# Expansin-like A2 (EXLA2) in Arabidopsis thaliana [Q9SVE5]

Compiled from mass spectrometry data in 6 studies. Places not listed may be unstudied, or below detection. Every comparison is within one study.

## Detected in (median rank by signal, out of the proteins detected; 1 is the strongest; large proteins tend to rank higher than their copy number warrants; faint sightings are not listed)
cultured cells [#2100 of 5100 (2 studies, 1100 to 3100)]
leaf [#1900 of 4300 (1 study)]
cell suspension culture [#2600 of 4800 (1 study)]
seedling [#3400 of 5000 (1 study)]

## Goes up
cold acclimation vs non-acclimated — apoplastic cell wall-associated proteins extracted with CaCl2 from rosettes of Arabidopsis thaliana accession Col-0 — 1.6× (n=4)

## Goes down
24 h white light vs 0 h (etiolated) — whole seedlings of Arabidopsis thaliana Col-0 grown 3 days in the dark — 1.8× (n=3)
48 h white light vs 0 h (etiolated) — whole seedlings of Arabidopsis thaliana Col-0 grown 3 days in the dark — 2.9× (n=3)
72 h white light vs 0 h (etiolated) — whole seedlings of Arabidopsis thaliana Col-0 grown 3 days in the dark — 3× (n=3)
96 h white light vs 0 h (etiolated) — whole seedlings of Arabidopsis thaliana Col-0 grown 3 days in the dark — 3.9× (n=3)